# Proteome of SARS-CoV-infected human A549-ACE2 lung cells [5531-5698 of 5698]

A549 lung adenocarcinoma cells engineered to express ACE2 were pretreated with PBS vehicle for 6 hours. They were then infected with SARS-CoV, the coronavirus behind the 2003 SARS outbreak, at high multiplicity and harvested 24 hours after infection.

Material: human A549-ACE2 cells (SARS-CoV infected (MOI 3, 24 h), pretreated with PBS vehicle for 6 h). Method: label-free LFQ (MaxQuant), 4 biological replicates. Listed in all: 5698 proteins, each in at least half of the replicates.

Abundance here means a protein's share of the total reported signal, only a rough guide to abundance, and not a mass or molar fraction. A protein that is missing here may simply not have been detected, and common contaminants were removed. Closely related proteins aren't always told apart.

Gene,Accession,Protein name,Matched species,Amount (ppm)
TUT4,Q5TAX3,Terminal uridylyltransferase 4,Homo sapiens,7.2
EPB41L5,Q9HCM4,Band 4.1-like protein 5,Homo sapiens,7.1
MED31,Q9Y3C7,Mediator of RNA polymerase II transcription subunit 31,Homo sapiens,7.1
HPS5,Q9UPZ3,BLOC-2 complex member HPS5,Homo sapiens,7.1
GIGYF1,O75420,GRB10-interacting GYF protein 1,Homo sapiens,7.1
AFF4,Q9UHB7,AF4/FMR2 family member 4,Homo sapiens,7.1
TLE3,Q04726,Transducin-like enhancer protein 3,Homo sapiens,7.1
SAMD11,Q96NU1,Sterile alpha motif domain-containing protein 11,Homo sapiens,7
CUEDC2,Q9H467,CUE domain-containing protein 2,Homo sapiens,7
CLCN3,P51790,H(+)/Cl(-) exchange transporter 3,Homo sapiens,7
BORCS5,Q969J3,BLOC-1-related complex subunit 5,Homo sapiens,7
R3HCC1L,Q7Z5L2,Coiled-coil domain-containing protein R3HCC1L,Homo sapiens,7
BORCS7,Q96B45,BLOC-1-related complex subunit 7,Homo sapiens,6.9
SKA1,Q96BD8,SKA complex subunit 1,Homo sapiens,6.9
PLD2,O14939,Phospholipase D2,Homo sapiens,6.9
TGIF1,Q15583,Homeobox protein TGIF1,Homo sapiens,6.9
IFT140,Q96RY7,Intraflagellar transport protein 140 homolog,Homo sapiens,6.9
FBRS,Q9HAH7,Probable fibrosin-1,Homo sapiens,6.9
CLK4,Q9HAZ1,Dual specificity protein kinase CLK4,Homo sapiens,6.9
LIMA1,Q9UHB6,LIM domain and actin-binding protein 1,Homo sapiens,6.9
RAB3D,O95716,Ras-related protein Rab-3D,Homo sapiens,6.8
PMS2,P54278,Mismatch repair endonuclease PMS2,Homo sapiens,6.8
MLX,Q9UH92,Max-like protein X,Homo sapiens,6.8
N4BP1,O75113,NEDD4-binding protein 1,Homo sapiens,6.6
AGA,P20933,N(4)-(beta-N-acetylglucosaminyl)-L-asparaginase,Homo sapiens,6.6
KIFAP3,Q92845,Kinesin-associated protein 3,Homo sapiens,6.6
MRPL41,Q8IXM3,Large ribosomal subunit protein mL41,Homo sapiens,6.6
MORC2,Q9Y6X9,ATPase MORC2,Homo sapiens,6.6
OSBPL10,Q9BXB5,Oxysterol-binding protein-related protein 10,Homo sapiens,6.6
GRK6,P43250,G protein-coupled receptor kinase 6,Homo sapiens,6.5
WWP2,O00308,NEDD4-like E3 ubiquitin-protein ligase WWP2,Homo sapiens,6.5
STK38L,Q9Y2H1,Serine/threonine-protein kinase 38-like,Homo sapiens,6.5
MED24,O75448,Mediator of RNA polymerase II transcription subunit 24,Homo sapiens,6.5
CCDC186,Q7Z3E2,Coiled-coil domain-containing protein 186,Homo sapiens,6.5
PLAAT3,P53816,Phospholipase A and acyltransferase 3,Homo sapiens,6.4
TRAPPC2L,Q9UL33,Trafficking protein particle complex subunit 2-like protein,Homo sapiens,6.4
ARMC8,Q8IUR7,Armadillo repeat-containing protein 8,Homo sapiens,6.4
TBC1D20,Q96BZ9,TBC1 domain family member 20,Homo sapiens,6.3
FAM168A,Q92567,Protein FAM168A,Homo sapiens,6.3
PRMT9,Q6P2P2,Protein arginine N-methyltransferase 9,Homo sapiens,6.3
TAF9,Q16594,Transcription initiation factor TFIID subunit 9,Homo sapiens,6.3
FEM1B,Q9UK73,Protein fem-1 homolog B,Homo sapiens,6.2
CLTCL1,P53675,Clathrin heavy chain 2,Homo sapiens,6.2
RMI2,Q96E14,RecQ-mediated genome instability protein 2,Homo sapiens,6.2
TTC28,Q96AY4,Tetratricopeptide repeat protein 28,Homo sapiens,6.1
KHK,P50053,Ketohexokinase,Homo sapiens,6.1
ARRDC1,Q8N5I2,Arrestin domain-containing protein 1,Homo sapiens,6
STEAP1,Q9UHE8,STEAP1 protein,Homo sapiens,6
SERPINE2,P07093,Glia-derived nexin,Homo sapiens,6
MED17,Q9NVC6,Mediator of RNA polymerase II transcription subunit 17,Homo sapiens,6
SLC25A20,O43772,Mitochondrial carnitine/acylcarnitine carrier protein,Homo sapiens,5.9
CTU2,Q2VPK5,Cytoplasmic tRNA 2-thiolation protein 2,Homo sapiens,5.9
BMPR1A,P36894,Bone morphogenetic protein receptor type-1A,Homo sapiens,5.9
CROT,Q9UKG9,Peroxisomal carnitine O-octanoyltransferase,Homo sapiens,5.9
RAB23,Q9ULC3,Ras-related protein Rab-23,Homo sapiens,5.9
RREB1,Q92766,Ras-responsive element-binding protein 1,Homo sapiens,5.8
GABPB1,Q06547,GA-binding protein subunit beta-1,Homo sapiens,5.8
ZCRB1,Q8TBF4,Zinc finger CCHC-type and RNA-binding motif-containing protein 1,Homo sapiens,5.8
CEACAM5,P06731,Cell adhesion molecule CEACAM5,Homo sapiens,5.8
TK2,O00142,"Thymidine kinase 2, mitochondrial",Homo sapiens,5.8
MYCBP2,O75592,E3 ubiquitin-protein ligase MYCBP2,Homo sapiens,5.7
ALG6,Q9Y672,"Dolichyl pyrophosphate Man9GlcNAc2 alpha-1,3-glucosyltransferase",Homo sapiens,5.7
GAMT,Q14353,Guanidinoacetate N-methyltransferase,Homo sapiens,5.6
PDP1,Q9P0J1,"[Pyruvate dehydrogenase [acetyl-transferring]]-phosphatase 1, mitochondrial",Homo sapiens,5.6
UBR3,Q6ZT12,E3 ubiquitin-protein ligase UBR3,Homo sapiens,5.5
TBC1D2,Q9BYX2,TBC1 domain family member 2A,Homo sapiens,5.5
RMI1,Q9H9A7,RecQ-mediated genome instability protein 1,Homo sapiens,5.5
PODXL,O00592,Podocalyxin,Homo sapiens,5.4
NFIB,O00712,Nuclear factor 1 B-type,Homo sapiens,5.4
UBALD1,Q8TB05,UBA-like domain-containing protein 1,Homo sapiens,5.4
DFFB,O76075,DNA fragmentation factor subunit beta,Homo sapiens,5.4
EHMT2,Q96KQ7,Histone-lysine N-methyltransferase EHMT2,Homo sapiens,5.3
ARHGAP21,Q5T5U3,Rho GTPase-activating protein 21,Homo sapiens,5.3
EXT2,Q93063,Exostosin-2,Homo sapiens,5.3
PRKRIP1,Q9H875,PRKR-interacting protein 1,Homo sapiens,5.3
CASTOR1,Q8WTX7,Cytosolic arginine sensor for mTORC1 subunit 1,Homo sapiens,5.3
UBXN2B,Q14CS0,UBX domain-containing protein 2B,Homo sapiens,5.3
REL,Q04864,Proto-oncogene c-Rel,Homo sapiens,5.3
LRCH1,Q9Y2L9,Leucine-rich repeat and calponin homology domain-containing protein 1,Homo sapiens,5.2
FPGT,O14772,Fucose-1-phosphate guanylyltransferase,Homo sapiens,5.2
DNLZ,Q5SXM8,DNL-type zinc finger protein,Homo sapiens,5.2
KIAA1217,Q5T5P2,Sickle tail protein homolog,Homo sapiens,5.1
SAMD1,Q6SPF0,Sterile alpha motif domain-containing protein 1,Homo sapiens,5.1
FBXO38,Q6PIJ6,F-box only protein 38,Homo sapiens,5.1
AHR,P35869,Aryl hydrocarbon receptor,Homo sapiens,5.1
WDR41,Q9HAD4,WD repeat-containing protein 41,Homo sapiens,5
PTEN,P60484,"Phosphatidylinositol 3,4,5-trisphosphate 3-phosphatase and dual-specificity protein phosphatase PTEN",Homo sapiens,5
C1orf50,Q9BV19,Uncharacterized protein C1orf50,Homo sapiens,5
PSMC3IP,Q9P2W1,Homologous-pairing protein 2 homolog,Homo sapiens,5
PIK3CB,P42338,"Phosphatidylinositol 4,5-bisphosphate 3-kinase catalytic subunit beta isoform",Homo sapiens,5
PIEZO1,Q92508,Piezo-type mechanosensitive ion channel component 1,Homo sapiens,4.9
OTUD5,Q96G74,OTU domain-containing protein 5,Homo sapiens,4.9
HDAC3,O15379,Histone deacetylase 3,Homo sapiens,4.9
DNAAF2,Q9NVR5,Protein kintoun,Homo sapiens,4.9
CDK7,P50613,Cyclin-dependent kinase 7,Homo sapiens,4.8
CAMKK1,Q8N5S9,Calcium/calmodulin-dependent protein kinase kinase 1,Homo sapiens,4.8
MVB12A,Q96EY5,Multivesicular body subunit 12A,Homo sapiens,4.8
GSTCD,Q8NEC7,Glutathione S-transferase C-terminal domain-containing protein,Homo sapiens,4.7
SLC25A46,Q96AG3,Mitochondrial outer membrane protein SLC25A46,Homo sapiens,4.7
WIPF1,O43516,WAS/WASL-interacting protein family member 1,Homo sapiens,4.7
NSMAF,Q92636,Protein FAN,Homo sapiens,4.7
SMAP2,Q8WU79,Stromal membrane-associated protein 2,Homo sapiens,4.7
RILPL1,Q5EBL4,RILP-like protein 1,Homo sapiens,4.6
TRIML2,Q8N7C3,Probable E3 ubiquitin-protein ligase TRIML2,Homo sapiens,4.6
GNB1L,Q9BYB4,Guanine nucleotide-binding protein subunit beta-like protein 1,Homo sapiens,4.5
RBMS2,Q15434,"RNA-binding motif, single-stranded-interacting protein 2",Homo sapiens,4.5
NRDE2,Q9H7Z3,Nuclear exosome regulator NRDE2,Homo sapiens,4.5
ARRDC3,Q96B67,Arrestin domain-containing protein 3,Homo sapiens,4.5
GRB10,Q13322,Growth factor receptor-bound protein 10,Homo sapiens,4.5
MTCL2,O94964,Microtubule cross-linking factor 2,Homo sapiens,4.4
BCAS3,Q9H6U6,BCAS3 microtubule associated cell migration factor,Homo sapiens,4.4
GLCE,O94923,D-glucuronyl C5-epimerase,Homo sapiens,4.4
CCDC61,Q9Y6R9,Centrosomal protein CCDC61,Homo sapiens,4.4
STAG1,Q8WVM7,Cohesin subunit SA-1,Homo sapiens,4.4
SLC9A1,P19634,Sodium/hydrogen exchanger 1,Homo sapiens,4.4
ERBB2,P04626,Receptor tyrosine-protein kinase erbB-2,Homo sapiens,4.3
CCNA2,P20248,Cyclin-A2,Homo sapiens,4.3
PLEKHA6,Q9Y2H5,Pleckstrin homology domain-containing family A member 6,Homo sapiens,4.2
MRPS21,P82921,Small ribosomal subunit protein bS21m,Homo sapiens,4.2
TSC1,Q92574,Hamartin,Homo sapiens,4.2
ATPAF2,Q8N5M1,ATP synthase mitochondrial F1 complex assembly factor 2,Homo sapiens,4.1
ROR1,Q01973,Inactive tyrosine-protein kinase transmembrane receptor ROR1,Homo sapiens,4.1
DTNB,O60941,Dystrobrevin beta,Homo sapiens,4
PHAF1,Q9BSU1,Phagosome assembly factor 1,Homo sapiens,4
RNF7,Q9UBF6,RING-box protein 2,Homo sapiens,4
HOMER3,Q9NSC5,Homer protein homolog 3,Homo sapiens,3.9
MFHAS1,Q9Y4C4,Malignant fibrous histiocytoma-amplified sequence 1,Homo sapiens,3.9
PYGO2,Q9BRQ0,Pygopus homolog 2,Homo sapiens,3.9
TMEM102,Q8N9M5,Transmembrane protein 102,Homo sapiens,3.8
ZNF629,Q9UEG4,Zinc finger protein 629,Homo sapiens,3.8
TBC1D2B,Q9UPU7,TBC1 domain family member 2B,Homo sapiens,3.7
MTFMT,Q96DP5,"Methionyl-tRNA formyltransferase, mitochondrial",Homo sapiens,3.6
SUDS3,Q9H7L9,Sin3 histone deacetylase corepressor complex component SDS3,Homo sapiens,3.6
AGO1/AGO4,Q9UL18,Protein argonaute-1,Homo sapiens,3.6
TRAF6,Q9Y4K3,TNF receptor-associated factor 6,Homo sapiens,3.6
PARS2,Q7L3T8,"Probable proline--tRNA ligase, mitochondrial",Homo sapiens,3.6
PRCP,P42785,Lysosomal Pro-X carboxypeptidase,Homo sapiens,3.6
SNIP1,Q8TAD8,Smad nuclear-interacting protein 1,Homo sapiens,3.6
TAF1,P21675,Transcription initiation factor TFIID subunit 1,Homo sapiens,3.5
FGF2,P09038,Fibroblast growth factor 2,Homo sapiens,3.5
NUDT18,Q6ZVK8,8-oxo-dGDP phosphatase NUDT18,Homo sapiens,3.4
MAPK7,Q13164,Mitogen-activated protein kinase 7,Homo sapiens,3.3
NFATC2IP,Q8NCF5,NFATC2-interacting protein,Homo sapiens,3.3
INPP4B,O15327,Inositol polyphosphate 4-phosphatase type II,Homo sapiens,3.3
GPALPP1,Q8IXQ4,GPALPP motifs-containing protein 1,Homo sapiens,3.2
PTCD2,Q8WV60,"Pentatricopeptide repeat-containing protein 2, mitochondrial",Homo sapiens,3.2
CDR2,Q01850,Cerebellar degeneration-related protein 2,Homo sapiens,3.2
GTF2H3,Q13889,General transcription factor IIH subunit 3,Homo sapiens,3.2
TTL,Q8NG68,Tubulin--tyrosine ligase,Homo sapiens,3.2
GPATCH11,Q8N954,G patch domain-containing protein 11,Homo sapiens,3.2
CUL7,Q14999,Cullin-7,Homo sapiens,3.1
PRTFDC1,Q9NRG1,Phosphoribosyltransferase domain-containing protein 1,Homo sapiens,3.1
DHRS7B,Q6IAN0,Dehydrogenase/reductase SDR family member 7B,Homo sapiens,3
DHRS1,Q96LJ7,Dehydrogenase/reductase SDR family member 1,Homo sapiens,2.9
SUFU,Q9UMX1,Suppressor of fused homolog,Homo sapiens,2.9
B4GALT3,O60512,"Beta-1,4-galactosyltransferase 3",Homo sapiens,2.8
POLE,Q07864,DNA polymerase epsilon catalytic subunit A,Homo sapiens,2.8
POT1,Q9NUX5,Protection of telomeres protein 1,Homo sapiens,2.8
RBM5,P52756,RNA-binding protein 5,Homo sapiens,2.6
CCM2,Q9BSQ5,Cerebral cavernous malformations 2 protein,Homo sapiens,2.5
C18orf21,Q32NC0,UPF0711 protein C18orf21,Homo sapiens,2.5
KANSL2,Q9H9L4,KAT8 regulatory NSL complex subunit 2,Homo sapiens,2.3
rep,P0DTD1,Replicase polyprotein 1ab,Severe acute respiratory syndrome coronavirus 2,2.2
PREX1,Q8TCU6,"Phosphatidylinositol 3,4,5-trisphosphate-dependent Rac exchanger 1 protein",Homo sapiens,2.1
ZNF507,Q8TCN5,Zinc finger protein 507,Homo sapiens,1.9
AGTPBP1,Q9UPW5,Cytosolic carboxypeptidase 1,Homo sapiens,1.8
DNA2,P51530,DNA replication ATP-dependent helicase/nuclease DNA2,Homo sapiens,1.5
KLHL9/KLHL13,Q9P2J3,Kelch-like protein 9,Homo sapiens,1.2